Title: Left ventricular heart proteome of piglets after hyperbaric oxygen ventilation versus normobaric ventilation

Anaesthetised piglets were ventilated for 240 minutes under hyperbaric hyperoxic conditions, and controls were ventilated at normal pressure with 30% inspired oxygen. The left ventricle was then analysed as whole tissue. The experiment tested whether raising tissue oxygen remodels the heart broadly, or whether its effects on mitochondrial oxidative phosphorylation complexes happen without changes in protein amounts.

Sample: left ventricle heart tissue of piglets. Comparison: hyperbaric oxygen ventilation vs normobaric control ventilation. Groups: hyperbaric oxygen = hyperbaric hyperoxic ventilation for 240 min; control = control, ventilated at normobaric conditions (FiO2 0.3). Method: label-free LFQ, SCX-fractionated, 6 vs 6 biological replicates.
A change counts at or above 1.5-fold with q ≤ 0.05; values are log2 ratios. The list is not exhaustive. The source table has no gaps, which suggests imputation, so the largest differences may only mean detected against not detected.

Of 3525 proteins tested, none was higher and 1 lower in “hyperbaric oxygen” than in “control”.

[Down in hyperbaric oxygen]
gene	accession	protein	log2_fold_change
TRANK1	F1RRD4	Tetratricopeptide repeat and ankyrin repeat containing 1	-2.7

Almost nothing differs between the two groups; tetratricopeptide repeat and ankyrin repeat containing 1 (TRANK1) shows a clear change and is lower after hyperbaric oxygen. Mitochondrial and oxidative phosphorylation proteins as a class are unchanged over this short exposure. The treated and control groups are separate animals, so a difference between individuals or litters cannot be fully excluded for a single protein.